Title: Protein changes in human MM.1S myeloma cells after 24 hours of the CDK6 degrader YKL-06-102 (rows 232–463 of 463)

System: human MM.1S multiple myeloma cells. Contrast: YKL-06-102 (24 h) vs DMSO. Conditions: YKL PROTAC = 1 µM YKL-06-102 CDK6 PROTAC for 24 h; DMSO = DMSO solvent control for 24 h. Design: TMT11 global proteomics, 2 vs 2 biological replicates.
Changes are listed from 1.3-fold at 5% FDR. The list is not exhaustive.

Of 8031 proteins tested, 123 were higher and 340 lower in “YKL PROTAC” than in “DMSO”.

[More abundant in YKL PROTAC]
- MCFD2 Multiple coagulation factor deficiency protein 2 [Q8NI22]	1.3×, 2/2 agree
- EIF2AK4 eIF-2-alpha kinase GCN2 [Q9P2K8]	1.3×, 2/2 agree
- MACROH2A1 Core histone macro-H2A.1 [O75367]	1.3×, 2/2 agree
- TDRKH Tudor and KH domain-containing protein [Q9Y2W6]	1.3×, 2/2 agree
- RCHY1 RING finger and CHY zinc finger domain-containing protein 1 [Q96PM5]	1.3×, 2/2 agree
- RASA3 Ras GTPase-activating protein 3 [Q14644]	1.3×, 2/2 agree
- PCMTD1 Protein-L-isoaspartate O-methyltransferase domain-containing protein 1 [Q96MG8]	1.3×, 2/2 agree
- RBKS Ribokinase [Q9H477]	1.3×, 2/2 agree

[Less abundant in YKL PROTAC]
- OBI1 ORC ubiquitin ligase 1 [Q5W0B1]	1.7×, 2/2 agree
- RBL1 Retinoblastoma-like protein 1 [P28749]	1.7×, 2/2 agree
- CENPH Centromere protein H [Q9H3R5]	1.7×, 2/2 agree
- CDC45 Cell division control protein 45 homolog [O75419]	1.7×, 2/2 agree
- AMD1 S-adenosylmethionine decarboxylase proenzyme [P17707]	1.7×, 2/2 agree
- KPNA2 Importin subunit alpha-1 [P52292]	1.7×, 2/2 agree
- PEG10 Retrotransposon-derived protein PEG10 [Q86TG7]	1.7×, 2/2 agree
- BIRC5 Baculoviral IAP repeat-containing protein 5 [O15392]	1.7×, 2/2 agree
- BRIP1 Fanconi anemia group J protein [Q9BX63]	1.7×, 2/2 agree
- CASP8AP2 CASP8-associated protein 2 [Q9UKL3]	1.7×, 2/2 agree
- SGO1 Shugoshin 1 [Q5FBB7]	1.7×, 2/2 agree
- KIF20A Kinesin-like protein KIF20A [O95235]	1.7×, 2/2 agree
- LEF1 Lymphoid enhancer-binding factor 1 [Q9UJU2]	1.7×, 2/2 agree
- CDC7 Cell division cycle 7-related protein kinase [O00311]	1.7×, 2/2 agree
- MCRIP2 MAPK regulated corepressor interacting protein 2 [Q9BUT9]	1.7×, 2/2 agree
- CTNNAL1 Alpha-catulin [Q9UBT7]	1.7×, 2/2 agree
- ASPM Abnormal spindle-like microcephaly-associated protein [Q8IZT6]	1.7×, 2/2 agree
- ESPL1 Separin [Q14674]	1.7×, 2/2 agree
- NUSAP1 Nucleolar and spindle-associated protein 1 [Q9BXS6]	1.7×, 2/2 agree
- TFRC Transferrin receptor protein 1 [P02786]	1.7×, 2/2 agree
- SMTN Smoothelin [P53814]	1.7×, 2/2 agree
- CFAP97 Cilia- and flagella-associated protein 97 [Q9P2B7]	1.7×, 2/2 agree
- MIS18BP1 Mis18-binding protein 1 [Q6P0N0]	1.7×, 2/2 agree
- TFAP4 Transcription factor AP-4 [Q01664]	1.7×, 2/2 agree
- DDX12P Putative ATP-dependent DNA helicase DDX12 [Q92771]	1.7×, 2/2 agree
- MND1 Meiotic nuclear division protein 1 homolog [Q9BWT6]	1.7×, 2/2 agree
- NUF2 Kinetochore protein Nuf2 [Q9BZD4]	1.7×, 2/2 agree
- UBAC2 Ubiquitin-associated domain-containing protein 2 [Q8NBM4]	1.7×, 2/2 agree
- CHAF1B Chromatin assembly factor 1 subunit B [Q13112]	1.6×, 2/2 agree
- UBE2S Ubiquitin-conjugating enzyme E2 S [Q16763]	1.6×, 2/2 agree
- DUT Deoxyuridine 5'-triphosphate nucleotidohydrolase, mitochondrial [P33316]	1.6×, 2/2 agree
- SH3PXD2A SH3 and PX domain-containing protein 2A [Q5TCZ1]	1.6×, 2/2 agree
- DNMT1 DNA (cytosine-5)-methyltransferase 1 [P26358]	1.6×, 2/2 agree
- APEX2 DNA-(apurinic or apyrimidinic site) endonuclease 2 [Q9UBZ4]	1.6×, 2/2 agree
- PITX1 Pituitary homeobox 1 [P78337]	1.6×, 2/2 agree
- HMGCS1 Hydroxymethylglutaryl-CoA synthase, cytoplasmic [Q01581]	1.6×, 2/2 agree
- FIGNL1 Fidgetin-like protein 1 [Q6PIW4]	1.6×, 2/2 agree
- STIL SCL-interrupting locus protein [Q15468]	1.6×, 2/2 agree
- CPD Carboxypeptidase D [O75976]	1.6×, 2/2 agree
- MTFR2 Mitochondrial fission regulator 2 [Q6P444]	1.6×, 2/2 agree
- PRELID1 PRELI domain-containing protein 1, mitochondrial [Q9Y255]	1.6×, 2/2 agree
- DCAF15 DDB1- and CUL4-associated factor 15 [Q66K64]	1.6×, 2/2 agree
- GUSB Beta-glucuronidase [P08236]	1.6×, 2/2 agree
- SASS6 Spindle assembly abnormal protein 6 homolog [Q6UVJ0]	1.6×, 2/2 agree
- SCD5 Stearoyl-CoA desaturase 5 [Q86SK9]	1.6×, 2/2 agree
- NCAPG2 Condensin-2 complex subunit G2 [Q86XI2]	1.6×, 2/2 agree
- FANCI Fanconi anemia group I protein [Q9NVI1]	1.6×, 2/2 agree
- PRIM2 DNA primase large subunit [P49643]	1.6×, 2/2 agree
- POLA2 DNA polymerase alpha subunit B [Q14181]	1.6×, 2/2 agree
- BTG3 Protein BTG3 [Q14201]	1.6×, 2/2 agree
- CD151 CD151 antigen [P48509]	1.6×, 2/2 agree
- RNF168 E3 ubiquitin-protein ligase RNF168 [Q8IYW5]	1.6×, 2/2 agree
- NDC80 Kinetochore protein NDC80 homolog [O14777]	1.6×, 2/2 agree
- CHAF1A Chromatin assembly factor 1 subunit A [Q13111]	1.6×, 2/2 agree
- KNSTRN Small kinetochore-associated protein [Q9Y448]	1.6×, 2/2 agree
- ARV1 Protein ARV1 [Q9H2C2]	1.6×, 2/2 agree
- MCMBP Mini-chromosome maintenance complex-binding protein [Q9BTE3]	1.5×, 2/2 agree
- GGH Gamma-glutamyl hydrolase [Q92820]	1.5×, 2/2 agree
- TCF19 Transcription factor 19 [Q9Y242]	1.5×, 2/2 agree
- NCAPD3 Condensin-2 complex subunit D3 [P42695]	1.5×, 2/2 agree
- PRR11 Proline-rich protein 11 [Q96HE9]	1.5×, 2/2 agree
- THAP4 Peroxynitrite isomerase THAP4 [Q8WY91]	1.5×, 2/2 agree
- NAV1 Neuron navigator 1 [Q8NEY1]	1.5×, 2/2 agree
- DHFR Dihydrofolate reductase [P00374]	1.5×, 2/2 agree
- CENPS Centromere protein S [Q8N2Z9]	1.5×, 2/2 agree
- POC1A POC1 centriolar protein homolog A [Q8NBT0]	1.5×, 2/2 agree
- RAD51C DNA repair protein RAD51 homolog 3 [O43502]	1.5×, 2/2 agree
- RMI2 RecQ-mediated genome instability protein 2 [Q96E14]	1.5×, 2/2 agree
- CEP85 Centrosomal protein of 85 kDa [Q6P2H3]	1.5×, 2/2 agree
- SUV39H1 Histone-lysine N-methyltransferase SUV39H1 [O43463]	1.5×, 2/2 agree
- SAPCD2 Suppressor APC domain-containing protein 2 [Q86UD0]	1.5×, 2/2 agree
- RIF1 Telomere-associated protein RIF1 [Q5UIP0]	1.5×, 2/2 agree
- PRIM1 DNA primase small subunit [P49642]	1.5×, 2/2 agree
- PBK Lymphokine-activated killer T-cell-originated protein kinase [Q96KB5]	1.5×, 2/2 agree
- MASTL Serine/threonine-protein kinase greatwall [Q96GX5]	1.5×, 2/2 agree
- CYCS Cytochrome c [P99999]	1.5×, 2/2 agree
- UCK2 Uridine-cytidine kinase 2 [Q9BZX2]	1.5×, 2/2 agree
- CD63 CD63 antigen [P08962]	1.5×, 2/2 agree
- KIF15 Kinesin-like protein KIF15 [Q9NS87]	1.5×, 2/2 agree
- JCHAIN Immunoglobulin J chain [P01591]	1.5×, 2/2 agree
- CDH2 Cadherin-2 [P19022]	1.5×, 2/2 agree
- BARGIN Bargin [Q6ZT62]	1.5×, 2/2 agree
- CEBPG CCAAT/enhancer-binding protein gamma [P53567]	1.5×, 2/2 agree
- HLTF Helicase-like transcription factor [Q14527]	1.5×, 2/2 agree
- INCENP Inner centromere protein [Q9NQS7]	1.5×, 2/2 agree
- OIP5 Protein Mis18-beta [O43482]	1.5×, 2/2 agree
- BLM RecQ-like DNA helicase BLM [P54132]	1.5×, 2/2 agree
- EZH2 Histone-lysine N-methyltransferase EZH2 [Q15910]	1.5×, 2/2 agree
- GABARAPL2 Gamma-aminobutyric acid receptor-associated protein-like 2 [P60520]	1.5×, 2/2 agree
- AK6 Adenylate kinase isoenzyme 6 [Q9Y3D8]	1.5×, 2/2 agree
- CDR2 Cerebellar degeneration-related protein 2 [Q01850]	1.5×, 2/2 agree
- HK2 Hexokinase-2 [P52789]	1.5×, 2/2 agree
- HAUS1 HAUS augmin-like complex subunit 1 [Q96CS2]	1.5×, 2/2 agree
- USP22 Ubiquitin carboxyl-terminal hydrolase 22 [Q9UPT9]	1.5×, 2/2 agree
- NCAPH2 Condensin-2 complex subunit H2 [Q6IBW4]	1.5×, 2/2 agree
- PRELID3B PRELI domain containing protein 3B [Q9Y3B1]	1.5×, 2/2 agree
- POLE DNA polymerase epsilon catalytic subunit A [Q07864]	1.5×, 2/2 agree
- ITGA3 Integrin alpha-3 [P26006]	1.5×, 2/2 agree
- ATAD5 ATPase family AAA domain-containing protein 5 [Q96QE3]	1.5×, 2/2 agree
- MCM8 DNA helicase MCM8 [Q9UJA3]	1.5×, 2/2 agree
- SEMA4A Semaphorin-4A [Q9H3S1]	1.5×, 2/2 agree
- MAD2L2 Mitotic spindle assembly checkpoint protein MAD2B [Q9UI95]	1.4×, 2/2 agree
- DDX11 ATP-dependent DNA helicase DDX11 [Q96FC9]	1.4×, 2/2 agree
- SLC35F6 Solute carrier family 35 member F6 [Q8N357]	1.4×, 2/2 agree
- DCAF12 DDB1- and CUL4-associated factor 12 [Q5T6F0]	1.4×, 2/2 agree
- RAD18 E3 ubiquitin-protein ligase RAD18 [Q9NS91]	1.4×, 2/2 agree
- SLC5A6 Sodium-dependent multivitamin transporter [Q9Y289]	1.4×, 2/2 agree
- RHPN2 Rhophilin-2 [Q8IUC4]	1.4×, 2/2 agree
- MACIR Macrophage immunometabolism regulator [Q96GV9]	1.4×, 2/2 agree
- BAK1 Bcl-2 homologous antagonist/killer [Q16611]	1.4×, 2/2 agree
- PWWP3A PWWP domain-containing DNA repair factor 3A [Q2TAK8]	1.4×, 2/2 agree
- SCNM1 Sodium channel modifier 1 [Q9BWG6]	1.4×, 2/2 agree
- WDHD1 WD repeat and HMG-box DNA-binding protein 1 [O75717]	1.4×, 2/2 agree
- TGOLN2 Trans-Golgi network integral membrane protein 2 [O43493]	1.4×, 2/2 agree
- ATF3 Cyclic AMP-dependent transcription factor ATF-3 [P18847]	1.4×, 2/2 agree
- CDCA2 Cell division cycle-associated protein 2 [Q69YH5]	1.4×, 2/2 agree
- ABCA5 Cholesterol transporter ABCA5 [Q8WWZ7]	1.4×, 2/2 agree
- MAGEA1 Melanoma-associated antigen 1 [P43355]	1.4×, 2/2 agree
- LIG1 DNA ligase 1 [P18858]	1.4×, 2/2 agree
- CDC123 Translation initiation factor eIF2 assembly protein [O75794]	1.4×, 2/2 agree
- CENPK Centromere protein K [Q9BS16]	1.4×, 2/2 agree
- IRF4 Interferon regulatory factor 4 [Q15306]	1.4×, 2/2 agree
- PHF19 PHD finger protein 19 [Q5T6S3]	1.4×, 2/2 agree
- LOC728743 C2H2-type domain-containing protein [B7ZLF3]	1.4×, 2/2 agree
- S100A11 Protein S100-A11 [P31949]	1.4×, 2/2 agree
- NEMP1 Nuclear envelope integral membrane protein 1 [O14524]	1.4×, 2/2 agree
- SLFN13 Schlafen family member 13 [Q68D06]	1.4×, 2/2 agree
- ASF1B Histone chaperone ASF1B [Q9NVP2]	1.4×, 2/2 agree
- CEP55 Centrosomal protein of 55 kDa [Q53EZ4]	1.4×, 2/2 agree
- CDCA8 Borealin [Q53HL2]	1.4×, 2/2 agree
- DIAPH3 Protein diaphanous homolog 3 [Q9NSV4]	1.4×, 2/2 agree
- CALCOCO2 Calcium-binding and coiled-coil domain-containing protein 2 [Q13137]	1.4×, 2/2 agree
- TEX30 Testis-expressed protein 30 [Q5JUR7]	1.4×, 2/2 agree
- CD46 Membrane cofactor protein [P15529]	1.4×, 2/2 agree
- NEK6 Serine/threonine-protein kinase Nek6 [Q9HC98]	1.4×, 2/2 agree
- ACBD6 Acyl-CoA-binding domain-containing protein 6 [Q9BR61]	1.4×, 2/2 agree
- POLH DNA polymerase eta [Q9Y253]	1.4×, 2/2 agree
- RRN3 RNA polymerase I-specific transcription initiation factor RRN3 [Q9NYV6]	1.4×, 2/2 agree
- NPAT Protein NPAT [Q14207]	1.4×, 2/2 agree
- POLA1 DNA polymerase alpha catalytic subunit [P09884]	1.4×, 2/2 agree
- SPC24 Kinetochore protein Spc24 [Q8NBT2]	1.4×, 2/2 agree
- TOP3A DNA topoisomerase 3-alpha [Q13472]	1.4×, 2/2 agree
- TCF3 Transcription factor E2-alpha [P15923]	1.4×, 2/2 agree
- MSH6 DNA mismatch repair protein Msh6 [P52701]	1.4×, 2/2 agree
- NOPCHAP1 NOP protein chaperone 1 [Q8N5I9]	1.4×, 2/2 agree
- ZMYND11 Zinc finger MYND domain-containing protein 11 [Q15326]	1.4×, 2/2 agree
- WIZ Protein Wiz [O95785]	1.4×, 2/2 agree
- KIF4A Chromosome-associated kinesin KIF4A [O95239]	1.4×, 2/2 agree
- BCDIN3D RNA 5'-monophosphate methyltransferase [Q7Z5W3]	1.4×, 2/2 agree
- IKBIP Inhibitor of nuclear factor kappa-B kinase-interacting protein [Q70UQ0]	1.4×, 2/2 agree
- SUZ12 Polycomb protein SUZ12 [Q15022]	1.4×, 2/2 agree
- SKA3 Spindle and kinetochore-associated protein 3 [Q8IX90]	1.4×, 2/2 agree
- TOPBP1 DNA topoisomerase 2-binding protein 1 [Q92547]	1.4×, 2/2 agree
- NOTCH1 Neurogenic locus notch homolog protein 1 [P46531]	1.4×, 2/2 agree
- MRFAP1 MORF4 family-associated protein 1 [Q9Y605]	1.4×, 2/2 agree
- MBD3 Methyl-CpG-binding domain protein 3 [O95983]	1.4×, 2/2 agree
- SLCO4A1 Solute carrier organic anion transporter family member 4A1 [Q96BD0]	1.4×, 2/2 agree
- GINS4 DNA replication complex GINS protein SLD5 [Q9BRT9]	1.4×, 2/2 agree
- TTF2 Transcription termination factor 2 [Q9UNY4]	1.4×, 2/2 agree
- TSR3 18S rRNA aminocarboxypropyltransferase [Q9UJK0]	1.4×, 2/2 agree
- POLD3 DNA polymerase delta subunit 3 [Q15054]	1.4×, 2/2 agree
- RAP1A Ras-related protein Rap-1A [P62834]	1.4×, 2/2 agree
- TFDP1 Transcription factor Dp-1 [Q14186]	1.4×, 2/2 agree
- ADCY3 Adenylate cyclase type 3 [O60266]	1.4×, 2/2 agree
- SMC4 Structural maintenance of chromosomes protein 4 [Q9NTJ3]	1.4×, 2/2 agree
- MSH2 DNA mismatch repair protein Msh2 [P43246]	1.4×, 2/2 agree
- PIP4K2C Phosphatidylinositol 5-phosphate 4-kinase type-2 gamma [Q8TBX8]	1.4×, 2/2 agree
- FANCD2 Fanconi anemia group D2 protein [Q9BXW9]	1.4×, 2/2 agree
- POLE4 DNA polymerase epsilon subunit 4 [Q9NR33]	1.4×, 2/2 agree
- CHCHD2/CHCHD2P9 Coiled-coil-helix-coiled-coil-helix domain-containing protein 2 [Q9Y6H1]	1.3×, 2/2 agree
- CEP78 Centrosomal protein of 78 kDa [Q5JTW2]	1.3×, 2/2 agree
- SPC25 Kinetochore protein Spc25 [Q9HBM1]	1.3×, 2/2 agree
- HPS4 BLOC-3 complex member HPS4 [Q9NQG7]	1.3×, 2/2 agree
- ZDHHC2 Palmitoyltransferase ZDHHC2 [Q9UIJ5]	1.3×, 2/2 agree
- CETN3 Centrin-3 [O15182]	1.3×, 2/2 agree
- APOBEC3B DNA dC->dU-editing enzyme APOBEC-3B [Q9UH17]	1.3×, 2/2 agree
- ITGA8 Integrin alpha-8 [P53708]	1.3×, 2/2 agree
- RBX1 E3 ubiquitin-protein ligase RBX1 [P62877]	1.3×, 2/2 agree
- ZNHIT3 Zinc finger HIT domain-containing protein 3 [Q15649]	1.3×, 2/2 agree
- SPRTN DNA-dependent metalloprotease SPRTN [Q9H040]	1.3×, 2/2 agree
- GOLM1 Golgi membrane protein 1 [Q8NBJ4]	1.3×, 2/2 agree
- NT5DC2 5'-nucleotidase domain-containing protein 2 [Q9H857]	1.3×, 2/2 agree
- LRRC42 Leucine-rich repeat-containing protein 42 [Q9Y546]	1.3×, 2/2 agree
- NSD2 Histone-lysine N-methyltransferase NSD2 [O96028]	1.3×, 2/2 agree
- MTERF3 Transcription termination factor 3, mitochondrial [Q96E29]	1.3×, 2/2 agree
- FANCA Fanconi anemia group A protein [O15360]	1.3×, 2/2 agree
- TXNDC9 Thioredoxin domain-containing protein 9 [O14530]	1.3×, 2/2 agree
- ZNF507 Zinc finger protein 507 [Q8TCN5]	1.3×, 2/2 agree
- HSPB1 Heat shock protein beta-1 [P04792]	1.3×, 2/2 agree
- ERGIC3 Endoplasmic reticulum-Golgi intermediate compartment protein 3 [Q9Y282]	1.3×, 2/2 agree
- MSMO1 Methylsterol monooxygenase 1 [Q15800]	1.3×, 2/2 agree
- LRPAP1 Alpha-2-macroglobulin receptor-associated protein [P30533]	1.3×, 2/2 agree
- CDC25C M-phase inducer phosphatase 3 [P30307]	1.3×, 2/2 agree
- LARP4 La-related protein 4 [Q71RC2]	1.3×, 2/2 agree
- GINS1 DNA replication complex GINS protein PSF1 [Q14691]	1.3×, 2/2 agree
- MAD2L1 Mitotic spindle assembly checkpoint protein MAD2A [Q13257]	1.3×, 2/2 agree
- KEAP1 Kelch-like ECH-associated protein 1 [Q14145]	1.3×, 2/2 agree
- SMIM26 Small integral membrane protein 26 [A0A096LP01]	1.3×, 2/2 agree
- PMS1 PMS1 protein homolog 1 [P54277]	1.3×, 2/2 agree
- CAPRIN1 Caprin-1 [Q14444]	1.3×, 2/2 agree
- GTF3A Transcription factor IIIA [Q92664]	1.3×, 2/2 agree
- FAR1 Fatty acyl-CoA reductase 1 [Q8WVX9]	1.3×, 2/2 agree
- CIP2A Protein CIP2A [Q8TCG1]	1.3×, 2/2 agree
- NAF1 H/ACA ribonucleoprotein complex non-core subunit NAF1 [Q96HR8]	1.3×, 2/2 agree
- HAUS7 HAUS augmin-like complex subunit 7 [Q99871]	1.3×, 2/2 agree
- PRKX cAMP-dependent protein kinase catalytic subunit PRKX [P51817]	1.3×, 2/2 agree
- EPS8L2 Epidermal growth factor receptor kinase substrate 8-like protein 2 [Q9H6S3]	1.3×, 2/2 agree
- CDK2 Cyclin-dependent kinase 2 [P24941]	1.3×, 2/2 agree
- ADAM15 Disintegrin and metalloproteinase domain-containing protein 15 [Q13444]	1.3×, 2/2 agree
- STK17B Serine/threonine-protein kinase 17B [O94768]	1.3×, 2/2 agree
- NCAPD2 Condensin complex subunit 1 [Q15021]	1.3×, 2/2 agree
- SLC7A1 High affinity cationic amino acid transporter 1 [P30825]	1.3×, 2/2 agree
- UNC93B1 Protein unc-93 homolog B1 [Q9H1C4]	1.3×, 2/2 agree
- ZNF106 Zinc finger protein 106 [Q9H2Y7]	1.3×, 2/2 agree
- NUAK1 NUAK family SNF1-like kinase 1 [O60285]	1.3×, 2/2 agree
- PDCL Phosducin-like protein [Q13371]	1.3×, 2/2 agree
- ARL8B ADP-ribosylation factor-like protein 8B [Q9NVJ2]	1.3×, 2/2 agree
- ECD Protein ecdysoneless homolog [O95905]	1.3×, 2/2 agree
- GPATCH4 G patch domain-containing protein 4 [Q5T3I0]	1.3×, 2/2 agree
- GRPEL2 GrpE protein homolog 2, mitochondrial [Q8TAA5]	1.3×, 2/2 agree
- SLC1A3 Excitatory amino acid transporter 1 [P43003]	1.3×, 2/2 agree
- UBALD2 UBA-like domain-containing protein 2 [Q8IYN6]	1.3×, 2/2 agree
- HAUS8 HAUS augmin-like complex subunit 8 [Q9BT25]	1.3×, 2/2 agree
- CBFA2T3 Protein CBFA2T3 [O75081]	1.3×, 2/2 agree